## Macaca mulatta TAGLN Transgelin [F6WXC6]

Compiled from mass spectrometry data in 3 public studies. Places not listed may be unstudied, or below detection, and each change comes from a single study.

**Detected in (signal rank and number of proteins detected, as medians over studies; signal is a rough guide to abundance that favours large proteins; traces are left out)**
uterus | #8 of 4800 (1 study)
cecum | #12 of 6500 (1 study)
ileocecum | #11 of 5300 (1 study)
aortic arch | #11 of 4800 (1 study)
stomach | #16 of 6600 (1 study)
duodenum | #17 of 5900 (1 study)
carotid artery | #15 of 4500 (1 study)
fallopian tube | #38 of 6400 (1 study)
spleen | #100 of 6400 (1 study)
thyroid gland | #100 of 5000 (1 study)
skin of back | #110 of 5300 (1 study)
ovary | #120 of 4400 (1 study)
lung | #160 of 6200 (1 study)
adrenal gland | #310 of 7100 (1 study)
kidney | #300 of 5900 (1 study)
thymus | #480 of 6800 (1 study)
facial skin | #340 of 3400 (1 study)
entorhinal cortex | #390 of 1300 (1 study)
pancreas | #880 of 5300 (1 study)
heart | #840 of 3300 (1 study)
skeletal muscle | #710 of 2000 (1 study)
pituitary gland | #1800 of 7200 (1 study)
liver | #1600 of 4900 (1 study)
primary visual cortex | #790 of 1200 (1 study)
frontal pole | #1900 of 6000 (1 study)
hypothalamus | #2000 of 6100 (1 study)
hippocampus | #2300 of 5800 (1 study)
supramarginal gyrus | #2700 of 6200 (1 study)
superior temporal gyrus | #2700 of 6000 (1 study)

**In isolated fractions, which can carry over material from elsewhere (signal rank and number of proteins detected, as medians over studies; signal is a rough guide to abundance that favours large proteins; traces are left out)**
amniotic fluid, depleted of abundant proteins | #180 of 1300 (1 study)

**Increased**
elderly (23-27 years) vs juvenile (3 years) — ovary of female rhesus macaques — 5.7-fold (n=4)